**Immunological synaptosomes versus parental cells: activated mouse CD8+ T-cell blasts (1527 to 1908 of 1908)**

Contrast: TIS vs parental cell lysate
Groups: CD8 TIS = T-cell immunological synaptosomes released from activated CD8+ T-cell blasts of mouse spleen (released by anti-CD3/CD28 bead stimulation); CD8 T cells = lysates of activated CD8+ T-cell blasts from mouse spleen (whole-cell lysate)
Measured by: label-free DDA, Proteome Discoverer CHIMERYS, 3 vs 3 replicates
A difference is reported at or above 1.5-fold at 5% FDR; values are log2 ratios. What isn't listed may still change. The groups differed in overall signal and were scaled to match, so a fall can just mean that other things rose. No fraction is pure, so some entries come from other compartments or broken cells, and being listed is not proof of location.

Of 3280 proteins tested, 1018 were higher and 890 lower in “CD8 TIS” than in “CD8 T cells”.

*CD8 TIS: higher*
Marcks (Myristoylated alanine-rich C-kinase substrate): +2.2, 3/3 agree; Rab21 (Ras-related protein Rab-21): +2.2, 3/3 agree; Mbnl1 (Muscleblind-like protein 1): +2.2, 3/3 agree; Utp4 (U3 small nucleolar RNA-associated protein 4 homolog): +2.2, 3/3 agree; Ptpn2 (Tyrosine-protein phosphatase non-receptor type 2): +2.2, 3/3 agree; Rab1a (Ras-related protein Rab-1A): +2.1, 3/3 agree; Diaph1 (Protein diaphanous homolog 1): +2.1, 3/3 agree; Adi1 (Acireductone dioxygenase): +2.1, 3/3 agree.
Txk (Tyrosine-protein kinase TXK): +2.1, 3/3 agree; Tgtp2 (T-cell-specific guanine nucleotide triphosphate-binding protein 2): +2.1, 3/3 agree; Arhgap25 (Rho GTPase-activating protein 25): +2.1, 3/3 agree; Stx8 (Syntaxin-8): +2.1, 3/3 agree; Eif4a2 (Eukaryotic initiation factor 4A-II): +2.1, 3/3 agree; Gatd3 (Glutamine amidotransferase-like class 1 domain-containing protein 3, mitochondrial): +2.1, 3/3 agree; Chd1l (Chromodomain-helicase-DNA-binding protein 1-like): +2.1, 3/3 agree; Dido1 (Death-inducer obliterator 1): +2.1, 2/2 agree.
Rin3 (Ras and Rab interactor 3): +2.1, 3/3 agree; Dtd1 (D-aminoacyl-tRNA deacylase 1): +2.1, 2/2 agree; Sec23a (Protein transport protein Sec23A): +2.0, 3/3 agree; H2-Q8 (H-2 class I histocompatibility antigen, Q8 alpha chain): +2.0, 3/3 agree; Pkn1 (Serine/threonine-protein kinase N1): +2.0, 3/3 agree; Sh3bgrl3 (SH3 domain-binding glutamic acid-rich-like protein 3): +2.0, 3/3 agree; Smarca4 (SWI/SNF-related matrix-associated actin-dependent regulator of chromatin subfamily A member 4): +2.0, 3/3 agree; Flot1 (Flotillin-1): +2.0, 3/3 agree.
Cactin (Splicing factor Cactin): +2.0, 3/3 agree; Serinc3 (Serine incorporator 3): +2.0, 3/3 agree; Srp54 (Signal recognition particle subunit SRP54): +2.0, 3/3 agree; Exoc1 (Exocyst complex component 1): +2.0, 3/3 agree; Traf1 (TNF receptor-associated factor 1): +2.0, 3/3 agree; Ywhaz (14-3-3 protein zeta/delta): +2.0, 3/3 agree; Fnbp1 (Formin-binding protein 1): +2.0, 3/3 agree; Vps4b (Vacuolar protein sorting-associated protein 4B): +2.0, 3/3 agree.
Dnajc2 (DnaJ homolog subfamily C member 2): +2.0, 3/3 agree; Rps7 (Small ribosomal subunit protein eS7): +2.0, 3/3 agree; Cst7 (Cystatin-F): +2.0, 3/3 agree; Irgm1 (Immunity-related GTPase family M protein 1): +2.0, 3/3 agree; Gmfg (Glia maturation factor gamma): +2.0, 3/3 agree; Rab1b (Ras-related protein Rab-1B): +2.0, 3/3 agree; Abhd16a (Phosphatidylserine lipase ABHD16A): +2.0, 3/3 agree; Wdr6 (tRNA (34-2'-O)-methyltransferase regulator WDR6): +2.0, 3/3 agree.
Mpp2 (MAGUK p55 subfamily member 2): +2.0, 3/3 agree; Acot8 (Acyl-coenzyme A thioesterase 8): +2.0, 2/2 agree; Pdcd6 (Programmed cell death protein 6): +2.0, 3/3 agree; Cops3 (COP9 signalosome complex subunit 3): +2.0, 3/3 agree; Traf2 (TNF receptor-associated factor 2): +2.0, 3/3 agree; Cblb (E3 ubiquitin-protein ligase CBL-B): +2.0, 3/3 agree; Anxa2 (Annexin A2): +1.9, 3/3 agree; Chuk (Inhibitor of nuclear factor kappa-B kinase subunit alpha): +1.9, 3/3 agree.
Lgals3bp (Galectin-3-binding protein): +1.9, 3/3 agree; Vps29 (Vacuolar protein sorting-associated protein 29): +1.9, 3/3 agree; Ywhae (14-3-3 protein epsilon): +1.9, 3/3 agree; Spcs3 (Signal peptidase complex subunit 3): +1.9, 3/3 agree; Lag3 (Lymphocyte activation gene 3 protein): +1.9, 3/3 agree; Gm2a (Ganglioside GM2 activator): +1.9, 3/3 agree; Lamtor3 (Ragulator complex protein LAMTOR3): +1.9, 3/3 agree; Gpx4 (Phospholipid hydroperoxide glutathione peroxidase GPX4): +1.9, 3/3 agree.
Gzmb (Granzyme B(G,H)): +1.9, 3/3 agree; Anxa5 (Annexin A5): +1.9, 3/3 agree; Snx5 (Sorting nexin-5): +1.9, 3/3 agree; Gpr55 (G-protein coupled receptor 55): +1.9, 3/3 agree; Anxa7 (Annexin A7): +1.9, 3/3 agree; Mtx1 (Metaxin-1): +1.9, 3/3 agree; Man2b1 (Lysosomal alpha-mannosidase): +1.9, 3/3 agree; Slk (STE20-like serine/threonine-protein kinase): +1.9, 3/3 agree.
Plekhf2 (Pleckstrin homology domain-containing family F member 2): +1.9, 3/3 agree; Ywhag (14-3-3 protein gamma): +1.9, 3/3 agree; Rab18 (Ras-related protein Rab-18): +1.8, 3/3 agree; Ap2a1 (AP-2 complex subunit alpha-1): +1.8, 3/3 agree; Nat10 (RNA cytidine acetyltransferase): +1.8, 3/3 agree; Enah (Protein enabled homolog): +1.8, 3/3 agree; Stmn1 (Stathmin): +1.8, 3/3 agree; Sec61a1 (Protein transport protein Sec61 subunit alpha isoform 1): +1.8, 3/3 agree.
Rsu1 (Ras suppressor protein 1): +1.8, 3/3 agree; Wdr37 (WD repeat-containing protein 37): +1.8, 3/3 agree; Paip2b (Polyadenylate-binding protein-interacting protein 2B): +1.8, 3/3 agree; Vars1 (Valine--tRNA ligase): +1.8, 3/3 agree; Add1 (Alpha-adducin): +1.8, 3/3 agree; Tnfaip8l2 (Tumor necrosis factor alpha-induced protein 8-like protein 2): +1.8, 3/3 agree; Madd (MAP kinase-activating death domain protein): +1.8, 3/3 agree; Clpx (ATP-dependent clpX-like chaperone, mitochondrial): +1.8, 3/3 agree.
Mob1b (MOB kinase activator 1B): +1.8, 3/3 agree; Rpl28 (Large ribosomal subunit protein eL28): +1.8, 3/3 agree; Fibp (Acidic fibroblast growth factor intracellular-binding protein): +1.8, 3/3 agree; Cnnm4 (Metal transporter CNNM4): +1.8, 3/3 agree; Krit1 (Krev interaction trapped protein 1): +1.8, 3/3 agree; Pitpnb (Phosphatidylinositol transfer protein beta isoform): +1.8, 3/3 agree; Csk (Tyrosine-protein kinase CSK): +1.8, 3/3 agree; Rock1 (Rho-associated protein kinase 1): +1.8, 3/3 agree.
Npc2 (NPC intracellular cholesterol transporter 2): +1.8, 3/3 agree; Htatip2 (Protein HTATIP2): +1.7, 3/3 agree; Ints7 (Integrator complex subunit 7): +1.7, 3/3 agree; Dnaja2 (DnaJ homolog subfamily A member 2): +1.7, 3/3 agree; Scd2 (Stearoyl-CoA desaturase 2): +1.7, 3/3 agree; Mob2 (MOB kinase activator 2): +1.7, 3/3 agree; Rps6ka5 (Ribosomal protein S6 kinase alpha-5): +1.7, 3/3 agree; Rab5a (Ras-related protein Rab-5A): +1.7, 3/3 agree.
Tango2 (Transport and Golgi organization 2 homolog): +1.7, 3/3 agree; Arpc4 (Actin-related protein 2/3 complex subunit 4): +1.7, 3/3 agree; Trappc6b (Trafficking protein particle complex subunit 6B): +1.7, 2/2 agree; Aldoa (Fructose-bisphosphate aldolase A): +1.7, 3/3 agree; Bcr (Breakpoint cluster region protein): +1.7, 3/3 agree; Prrc2c (Protein PRRC2C): +1.7, 3/3 agree; Tpx2 (Targeting protein for Xklp2): +1.6, 3/3 agree; Arf1 (ADP-ribosylation factor 1): +1.6, 3/3 agree.
Ap1s1 (AP-1 complex subunit sigma-1A): +1.6, 3/3 agree; Tprg1l (Tumor protein p63-regulated gene 1-like protein): +1.6, 2/2 agree; Cc2d1b (Coiled-coil and C2 domain-containing protein 1B): +1.6, 3/3 agree; Top3b (DNA topoisomerase 3-beta-1): +1.6, 3/3 agree; Rab7a (Ras-related protein Rab-7a): +1.6, 3/3 agree; Plaa (Phospholipase A-2-activating protein): +1.6, 3/3 agree; Cap1 (Adenylyl cyclase-associated protein 1): +1.6, 3/3 agree; Rilpl1 (RILP-like protein 1): +1.6, 3/3 agree.
Satb1 (DNA-binding protein SATB1): +1.6, 3/3 agree; Rpl8 (Large ribosomal subunit protein uL2): +1.6, 3/3 agree; Rif1 (Telomere-associated protein RIF1): +1.6, 3/3 agree; Ppp2r2a (Serine/threonine-protein phosphatase 2A 55 kDa regulatory subunit B alpha isoform): +1.6, 3/3 agree; Rnmt (mRNA cap guanine-N(7) methyltransferase): +1.6, 3/3 agree; Cpne1 (Copine-1): +1.6, 3/3 agree; Tmem160 (Transmembrane protein 160): +1.6, 3/3 agree; Cd274 (Programmed cell death 1 ligand 1): +1.6, 3/3 agree.
Bcap31 (B-cell receptor-associated protein 31): +1.6, 3/3 agree; Sptan1 (Spectrin alpha chain, non-erythrocytic 1): +1.6, 3/3 agree; Mapk3 (Mitogen-activated protein kinase 3): +1.6, 3/3 agree; Rnf114 (E3 ubiquitin-protein ligase RNF114): +1.5, 3/3 agree; Arid1a (AT-rich interactive domain-containing protein 1A): +1.5, 3/3 agree; Gpsm3 (G-protein-signaling modulator 3): +1.5, 3/3 agree; Bin2 (Bridging integrator 2): +1.5, 3/3 agree; Ywhab (14-3-3 protein beta/alpha): +1.5, 3/3 agree.
Tanc1 (Protein TANC1): +1.5, 3/3 agree; Por (NADPH--cytochrome P450 reductase): +1.5, 3/3 agree; Lrrc8a (Volume-regulated anion channel subunit LRRC8A): +1.5, 3/3 agree; Tpm3 (Tropomyosin alpha-3 chain): +1.5, 3/3 agree; Ywhaq (14-3-3 protein theta): +1.5, 3/3 agree; Imp3 (U3 small nucleolar ribonucleoprotein protein IMP3): +1.5, 3/3 agree; Mmut (Methylmalonyl-CoA mutase, mitochondrial): +1.5, 3/3 agree; Exoc4 (Exocyst complex component 4): +1.5, 3/3 agree.
Ube2m (NEDD8-conjugating enzyme Ubc12): +1.5, 3/3 agree; Cdk11b (Cyclin-dependent kinase 11B): +1.5, 3/3 agree; Ifng (Interferon gamma): +1.5, 3/3 agree; Tomm34 (Mitochondrial import receptor subunit TOM34): +1.5, 3/3 agree; Paip1 (Polyadenylate-binding protein-interacting protein 1): +1.5, 3/3 agree; Ptk2b (Protein-tyrosine kinase 2-beta): +1.5, 3/3 agree; Sptbn1 (Spectrin beta chain, non-erythrocytic 1): +1.5, 3/3 agree; Rab6a (Ras-related protein Rab-6A): +1.4, 3/3 agree.
Eml2 (Echinoderm microtubule-associated protein-like 2): +1.4, 3/3 agree; Rpl13a (Large ribosomal subunit protein uL13): +1.4, 3/3 agree; Kif15 (Kinesin-like protein KIF15): +1.4, 3/3 agree; Vps36 (Vacuolar protein-sorting-associated protein 36): +1.4, 3/3 agree; Prkcb (Protein kinase C beta type): +1.4, 3/3 agree; Arhgap1 (Rho GTPase-activating protein 1): +1.4, 3/3 agree; Cul3 (Cullin-3): +1.4, 3/3 agree; Rab32 (Ras-related protein Rab-32): +1.4, 3/3 agree.
Gcn1 (Stalled ribosome sensor GCN1): +1.4, 3/3 agree; Gch1 (GTP cyclohydrolase 1): +1.4, 3/3 agree; Osbpl9 (Oxysterol-binding protein-related protein 9): +1.4, 3/3 agree; Bcap29 (B-cell receptor-associated protein 29): +1.3, 3/3 agree; Riox2 (Ribosomal oxygenase 2): +1.3, 3/3 agree; Slc9a6 (Sodium/hydrogen exchanger 6): +1.3, 3/3 agree; Themis (Protein THEMIS): +1.3, 3/3 agree; Gatad2b (Transcriptional repressor p66-beta): +1.3, 2/2 agree.
Arhgdib (Rho GDP-dissociation inhibitor 2): +1.3, 3/3 agree; Huwe1 (E3 ubiquitin-protein ligase HUWE1): +1.3, 3/3 agree; Cul5 (Cullin-5): +1.3, 3/3 agree; Tmod3 (Tropomodulin-3): +1.3, 3/3 agree; Myh14 (Myosin-14): +1.3, 3/3 agree; Sar1a (Small COPII coat GTPase SAR1A): +1.3, 2/2 agree; Rpl15 (Large ribosomal subunit protein eL15): +1.3, 3/3 agree; Capza2 (F-actin-capping protein subunit alpha-2): +1.3, 3/3 agree.
Prkag1 (5'-AMP-activated protein kinase subunit gamma-1): +1.3, 3/3 agree; Cyrib (CYFIP-related Rac1 interactor B): +1.3, 3/3 agree; Map1lc3b (Microtubule-associated protein 1 light chain 3 beta): +1.2, 3/3 agree; Igf2bp3 (Insulin-like growth factor 2 mRNA-binding protein 3): +1.2, 3/3 agree; Lypla1 (Acyl-protein thioesterase 1): +1.2, 3/3 agree; Ap1b1 (AP-1 complex subunit beta-1): +1.2, 3/3 agree; Ak3 (GTP:AMP phosphotransferase AK3, mitochondrial): +1.2, 3/3 agree; Coro2a (Coronin-2A): +1.2, 3/3 agree.
Ubr4 (E3 ubiquitin-protein ligase UBR4): +1.2, 3/3 agree; Cep170 (Centrosomal protein of 170 kDa): +1.2, 3/3 agree; Map4k1 (Mitogen-activated protein kinase kinase kinase kinase 1): +1.2, 3/3 agree; Vav1 (Proto-oncogene vav): +1.2, 3/3 agree; Lrch3 (DISP complex protein LRCH3): +1.2, 3/3 agree; Ndufa13 (NADH dehydrogenase [ubiquinone] 1 alpha subcomplex subunit 13): +1.2, 3/3 agree; Capg (Macrophage-capping protein): +1.2, 3/3 agree; Rragc (Ras-related GTP-binding protein C): +1.1, 3/3 agree.
Prkacb (cAMP-dependent protein kinase catalytic subunit beta): +1.1, 3/3 agree; P2rx7 (P2X purinoceptor 7): +1.1, 3/3 agree; Pdpk1 (3-phosphoinositide-dependent protein kinase 1): +1.1, 3/3 agree; Rps6ka1 (Ribosomal protein S6 kinase alpha-1): +1.1, 3/3 agree; Ranbp1 (Ran-specific GTPase-activating protein): +1.1, 3/3 agree; Cul1 (Cullin-1): +1.1, 3/3 agree; Rnps1 (RNA-binding protein with serine-rich domain 1): +1.1, 3/3 agree; Pi4k2b (Phosphatidylinositol 4-kinase type 2-beta): +1.1, 3/3 agree.
Rps2 (Small ribosomal subunit protein uS5): +1.1, 3/3 agree; Actr2 (Actin-related protein 2): +1.1, 3/3 agree; Pdia4 (Protein disulfide-isomerase A4): +1.1, 3/3 agree; Ppp2r1a (Serine/threonine-protein phosphatase 2A 65 kDa regulatory subunit A alpha isoform): +1.1, 3/3 agree; Plek (Pleckstrin): +1.0, 3/3 agree; Ppp1cb (Serine/threonine-protein phosphatase PP1-beta catalytic subunit): +1.0, 3/3 agree; Nubp1 (Cytosolic Fe-S cluster assembly factor NUBP1): +1.0, 3/3 agree; Rpl18 (Large ribosomal subunit protein eL18): +1.0, 3/3 agree.
Plec (Plectin): +1.0, 3/3 agree; Add3 (Gamma-adducin): +1.0, 3/3 agree; Ptpn6 (Tyrosine-protein phosphatase non-receptor type 6): +1.0, 3/3 agree; Snx2 (Sorting nexin-2): +1.0, 3/3 agree; Apobec3 (DNA dC->dU-editing enzyme APOBEC-3): +1.0, 3/3 agree; Sec31a (Protein transport protein Sec31A): +1.0, 3/3 agree; Ctsd (Cathepsin D): +1.0, 3/3 agree; Mios (GATOR2 complex protein MIOS): +1.0, 3/3 agree.
Lcp1 (Plastin-2): +1.0, 3/3 agree; Fas (Tumor necrosis factor receptor superfamily member 6): +1.0, 3/3 agree; Gbp6 (Guanylate-binding protein 6): +1.0, 3/3 agree; Septin11 (Septin-11): +1.0, 3/3 agree; Hdac2 (Histone deacetylase 2): +0.9, 3/3 agree; Chic2 (Cysteine-rich hydrophobic domain-containing protein 2): +0.9, 3/3 agree; Clint1 (Clathrin interactor 1): +0.9, 3/3 agree; Dctn1 (Dynactin subunit 1): +0.9, 3/3 agree.
Ripk3 (Receptor-interacting serine/threonine-protein kinase 3): +0.9, 3/3 agree; Rnpep (Aminopeptidase B): +0.9, 3/3 agree; Ptbp3 (Polypyrimidine tract-binding protein 3): +0.9, 3/3 agree; Unc45a (Protein unc-45 homolog A): +0.8, 3/3 agree; Ppp1cc (Serine/threonine-protein phosphatase PP1-gamma catalytic subunit): +0.8, 3/3 agree; Pgm1 (Phosphoglucomutase-1): +0.8, 3/3 agree; Rpl30 (Large ribosomal subunit protein eL30): +0.8, 3/3 agree; Acap1 (Arf-GAP with coiled-coil, ANK repeat and PH domain-containing protein 1): +0.8, 3/3 agree.
Dnaja1 (DnaJ homolog subfamily A member 1): +0.8, 3/3 agree; Prpf8 (Pre-mRNA-processing-splicing factor 8): +0.8, 3/3 agree; Sugt1 (Protein SGT1 homolog): +0.8, 3/3 agree; Hspa8 (Heat shock cognate 71 kDa protein): +0.8, 3/3 agree; Ass1 (Argininosuccinate synthase): +0.8, 3/3 agree; Ube2v2 (Ubiquitin-conjugating enzyme E2 variant 2): +0.7, 3/3 agree; Pfn1 (Profilin-1): +0.7, 3/3 agree; Dhfr (Dihydrofolate reductase): +0.7, 3/3 agree.
Arhgef1 (Rho guanine nucleotide exchange factor 1): +0.7, 3/3 agree; Rpl10 (Large ribosomal subunit protein uL16): +0.6, 3/3 agree; Gdi2 (Rab GDP dissociation inhibitor beta): +0.6, 3/3 agree.

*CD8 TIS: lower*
Hspbp1 (Hsp70-binding protein 1): -1.4, 3/3 agree; Sec61b (Protein transport protein Sec61 subunit beta): -1.4, 3/3 agree; Cs (Citrate synthase, mitochondrial): -1.4, 3/3 agree; Eif4a3 (Eukaryotic initiation factor 4A-III): -1.4, 3/3 agree; Srsf6 (Serine/arginine-rich splicing factor 6): -1.4, 3/3 agree; Nosip (Nitric oxide synthase-interacting protein): -1.4, 3/3 agree; Srrm2 (Serine/arginine repetitive matrix protein 2): -1.4, 3/3 agree; Macf1 (Microtubule-actin cross-linking factor 1, isoforms 1/2/3/4): -1.4, 3/3 agree; Galnt7 (N-acetylgalactosaminyltransferase 7): -1.4, 3/3 agree; Sf3b3 (Splicing factor 3B subunit 3): -1.4, 3/3 agree; Atp2a3 (Sarcoplasmic/endoplasmic reticulum calcium ATPase 3): -1.4, 3/3 agree; Anp32a (Acidic leucine-rich nuclear phosphoprotein 32 family member A): -1.4, 3/3 agree; Ilf3 (Interleukin enhancer-binding factor 3): -1.4, 3/3 agree; Celf1 (CUGBP Elav-like family member 1): -1.4, 3/3 agree; Psmc3 (26S proteasome regulatory subunit 6A): -1.4, 3/3 agree; Rps25 (Small ribosomal subunit protein eS25): -1.4, 3/3 agree; Acin1 (Apoptotic chromatin condensation inducer in the nucleus): -1.4, 3/3 agree; Cpsf1 (Cleavage and polyadenylation specificity factor subunit 1): -1.4, 3/3 agree; Pmpca (Mitochondrial-processing peptidase subunit alpha): -1.4, 3/3 agree; Tmx3 (Protein disulfide-isomerase TMX3): -1.4, 3/3 agree.
Rpl23a (Large ribosomal subunit protein uL23): -1.4, 3/3 agree; Sec13 (Protein SEC13 homolog): -1.4, 3/3 agree; Flii (Protein flightless-1 homolog): -1.4, 3/3 agree; Dpp9 (Dipeptidyl peptidase 9): -1.4, 2/2 agree; Stat3 (Signal transducer and activator of transcription 3): -1.4, 3/3 agree; Herc4 (Probable E3 ubiquitin-protein ligase HERC4): -1.4, 3/3 agree; Srsf7 (Serine/arginine-rich splicing factor 7): -1.4, 3/3 agree; Pc (Pyruvate carboxylase, mitochondrial): -1.3, 2/2 agree; Pfdn2 (Prefoldin subunit 2): -1.3, 3/3 agree; Ppia (Peptidyl-prolyl cis-trans isomerase A): -1.3, 3/3 agree; Eif5 (Eukaryotic translation initiation factor 5): -1.3, 3/3 agree; Srsf1 (Serine/arginine-rich splicing factor 1): -1.3, 3/3 agree; Txnl1 (Thioredoxin-like protein 1): -1.3, 3/3 agree; Umps (Uridine 5'-monophosphate synthase): -1.3, 3/3 agree; Dnajc8 (DnaJ homolog subfamily C member 8): -1.3, 3/3 agree; Xpo1 (Exportin-1): -1.3, 3/3 agree; Pafah1b3 (Platelet-activating factor acetylhydrolase IB subunit alpha1): -1.3, 3/3 agree; P4ha1 (Prolyl 4-hydroxylase subunit alpha-1): -1.3, 3/3 agree; Cltc (Clathrin heavy chain 1): -1.3, 3/3 agree; Ptges3 (Prostaglandin E synthase 3): -1.2, 3/3 agree.
Shmt1 (Serine hydroxymethyltransferase, cytosolic): -1.2, 3/3 agree; Snrpd1 (Small nuclear ribonucleoprotein Sm D1): -1.2, 3/3 agree; Naa15 (N-alpha-acetyltransferase 15, NatA auxiliary subunit): -1.2, 3/3 agree; Psmc1 (26S proteasome regulatory subunit 4): -1.2, 3/3 agree; Cog7 (Conserved oligomeric Golgi complex subunit 7): -1.2, 3/3 agree; Tle3 (Transducin-like enhancer protein 3): -1.2, 3/3 agree; Tpr (Nucleoprotein TPR): -1.2, 3/3 agree; Eif3c (Eukaryotic translation initiation factor 3 subunit C): -1.2, 3/3 agree; Apex1 (DNA repair nuclease/redox regulator APEX1): -1.2, 2/2 agree; Prpf40a (Pre-mRNA-processing factor 40 homolog A): -1.2, 3/3 agree; Hars1 (Histidine--tRNA ligase, cytoplasmic): -1.2, 3/3 agree; Wdhd1 (WD repeat and HMG-box DNA-binding protein 1): -1.2, 3/3 agree; Sh3kbp1 (SH3 domain-containing kinase-binding protein 1): -1.2, 3/3 agree; Rps6 (Small ribosomal subunit protein eS6): -1.2, 3/3 agree; Stat5a (Signal transducer and activator of transcription 5A): -1.2, 3/3 agree; Polr2c (DNA-directed RNA polymerase II subunit RPB3): -1.2, 3/3 agree; Acaca (Acetyl-CoA carboxylase 1): -1.2, 3/3 agree; Thoc2 (THO complex subunit 2): -1.2, 3/3 agree; Impdh1 (Inosine-5'-monophosphate dehydrogenase 1): -1.2, 3/3 agree; Hnrnpk (Heterogeneous nuclear ribonucleoprotein K): -1.2, 3/3 agree.
Pin1 (Peptidyl-prolyl cis-trans isomerase NIMA-interacting 1): -1.2, 3/3 agree; Ints3 (Integrator complex subunit 3): -1.2, 3/3 agree; Smc3 (Structural maintenance of chromosomes protein 3): -1.1, 3/3 agree; Nutf2 (Nuclear transport factor 2): -1.1, 3/3 agree; Smarcb1 (SWI/SNF-related matrix-associated actin-dependent regulator of chromatin subfamily B member 1): -1.1, 3/3 agree; Rps13 (Small ribosomal subunit protein uS15): -1.1, 3/3 agree; Rtcb (RNA-splicing ligase RtcB homolog): -1.1, 3/3 agree; Rpl10a (Large ribosomal subunit protein uL1): -1.1, 3/3 agree; Kpna2 (Importin subunit alpha-1): -1.1, 3/3 agree; Cox4i1 (Cytochrome c oxidase subunit 4 isoform 1, mitochondrial): -1.1, 3/3 agree; Nomo1 (BOS complex subunit NOMO1): -1.1, 3/3 agree; Mthfd1l (Monofunctional C1-tetrahydrofolate synthase, mitochondrial): -1.1, 3/3 agree; Hspa14 (Heat shock 70 kDa protein 14): -1.1, 3/3 agree; Ppib (Peptidyl-prolyl cis-trans isomerase B): -1.1, 3/3 agree; Atp6v1c1 (V-type proton ATPase subunit C 1): -1.1, 3/3 agree; Psmc6 (26S proteasome regulatory subunit 10B): -1.1, 3/3 agree; Atp5f1a (ATP synthase F(1) complex subunit alpha, mitochondrial): -1.1, 3/3 agree; Rpl24 (Large ribosomal subunit protein eL24): -1.1, 3/3 agree; Ahcy (Adenosylhomocysteinase): -1.1, 3/3 agree; Sart1 (U4/U6.U5 tri-snRNP-associated protein 1): -1.1, 3/3 agree.
Ogdh (2-oxoglutarate dehydrogenase complex component E1): -1.1, 3/3 agree; Acly (ATP-citrate synthase): -1.1, 3/3 agree; Psma3 (Proteasome subunit alpha type-3): -1.1, 3/3 agree; Rpl5 (Large ribosomal subunit protein uL18): -1.0, 3/3 agree; Tkt (Transketolase): -1.0, 3/3 agree; Psmd11 (26S proteasome non-ATPase regulatory subunit 11): -1.0, 3/3 agree; Dek (Protein DEK): -1.0, 3/3 agree; Vdac2 (Non-selective voltage-gated ion channel VDAC2): -1.0, 3/3 agree; Psma6 (Proteasome subunit alpha type-6): -1.0, 3/3 agree; Hnrnpf (Heterogeneous nuclear ribonucleoprotein F): -1.0, 3/3 agree; Sfxn1 (Sideroflexin-1): -1.0, 3/3 agree; Ppid (Peptidyl-prolyl cis-trans isomerase D): -1.0, 3/3 agree; Nsun2 (RNA cytosine C(5)-methyltransferase NSUN2): -1.0, 3/3 agree; Eef1e1 (Eukaryotic translation elongation factor 1 epsilon-1): -1.0, 3/3 agree; Ncln (BOS complex subunit NCLN): -1.0, 3/3 agree; Srsf5 (Serine/arginine-rich splicing factor 5): -1.0, 3/3 agree; Rps16 (Small ribosomal subunit protein uS9): -1.0, 3/3 agree; Psat1 (Phosphoserine aminotransferase): -1.0, 3/3 agree; H3c1 (Histone H3.1): -1.0, 3/3 agree; Rfc2 (Replication factor C subunit 2): -1.0, 3/3 agree.
Stat1 (Signal transducer and activator of transcription 1): -1.0, 3/3 agree; Smarca5 (SWI/SNF-related matrix-associated actin-dependent regulator of chromatin subfamily A member 5): -1.0, 3/3 agree; Psmc5 (26S proteasome regulatory subunit 8): -1.0, 3/3 agree; Etf1 (Eukaryotic peptide chain release factor subunit 1): -1.0, 3/3 agree; Camk2d (Calcium/calmodulin-dependent protein kinase type II subunit delta): -1.0, 3/3 agree; Psma5 (Proteasome subunit alpha type-5): -1.0, 3/3 agree; Cpsf3 (Cleavage and polyadenylation specificity factor subunit 3): -1.0, 3/3 agree; Hyou1 (Hypoxia up-regulated protein 1): -0.9, 3/3 agree; Lrp6 (Low-density lipoprotein receptor-related protein 6): -0.9, 3/3 agree; Eif3i (Eukaryotic translation initiation factor 3 subunit I): -0.9, 3/3 agree; Cars1 (Cysteine--tRNA ligase, cytoplasmic): -0.9, 3/3 agree; Bub3 (Mitotic checkpoint protein BUB3): -0.9, 3/3 agree; Tubb5 (Tubulin beta-5 chain): -0.9, 3/3 agree; Eif2s1 (Eukaryotic translation initiation factor 2 subunit 1): -0.9, 3/3 agree; Eif4g2 (Eukaryotic translation initiation factor 4 gamma 2): -0.9, 3/3 agree; Top2a (DNA topoisomerase 2-alpha): -0.9, 3/3 agree; Phb1 (Prohibitin 1): -0.9, 3/3 agree; Usp5 (Ubiquitin carboxyl-terminal hydrolase 5): -0.9, 3/3 agree; Cse1l (Exportin-2): -0.8, 3/3 agree; Cbfb (Core-binding factor subunit beta): -0.8, 3/3 agree.
Ube2i (SUMO-conjugating enzyme UBC9): -0.8, 3/3 agree; Cndp2 (Cytosolic non-specific dipeptidase): -0.8, 3/3 agree; Prps1 (Ribose-phosphate pyrophosphokinase 1): -0.8, 3/3 agree; Snd1 (Staphylococcal nuclease domain-containing protein 1): -0.8, 3/3 agree; Rpa1 (Replication protein A 70 kDa DNA-binding subunit): -0.8, 3/3 agree; Psma1 (Proteasome subunit alpha type-1): -0.8, 3/3 agree; Septin1 (Septin-1): -0.8, 3/3 agree; Hspa4 (Heat shock 70 kDa protein 4): -0.8, 3/3 agree; Mcm6 (DNA replication licensing factor MCM6): -0.8, 3/3 agree; Khsrp (Far upstream element-binding protein 2): -0.8, 3/3 agree; Nup210 (Nuclear pore membrane glycoprotein 210): -0.8, 3/3 agree; RTRAF (RNA transcription, translation and transport factor protein): -0.8, 3/3 agree; Elob (Elongin-B): -0.8, 3/3 agree; Psmb4 (Proteasome subunit beta type-4): -0.8, 3/3 agree; Ddb1 (DNA damage-binding protein 1): -0.7, 3/3 agree; Dpysl2 (Dihydropyrimidinase-related protein 2): -0.7, 3/3 agree; Rpl19 (Large ribosomal subunit protein eL19): -0.7, 3/3 agree; Psma7 (Proteasome subunit alpha type-7): -0.7, 3/3 agree; Slc25a3 (Solute carrier family 25 member 3): -0.7, 3/3 agree; Cct8 (T-complex protein 1 subunit theta): -0.7, 3/3 agree.
Dars1 (Aspartate--tRNA ligase, cytoplasmic): -0.7, 3/3 agree; Tcp1 (T-complex protein 1 subunit alpha): -0.7, 3/3 agree; Hnrnpu (Heterogeneous nuclear ribonucleoprotein U): -0.7, 3/3 agree; Adsl (Adenylosuccinate lyase): -0.6, 3/3 agree; Psmb1 (Proteasome subunit beta type-1): -0.6, 3/3 agree; Csnk2a1 (Casein kinase II subunit alpha): -0.6, 3/3 agree; Smchd1 (Structural maintenance of chromosomes flexible hinge domain-containing protein 1): -0.6, 3/3 agree.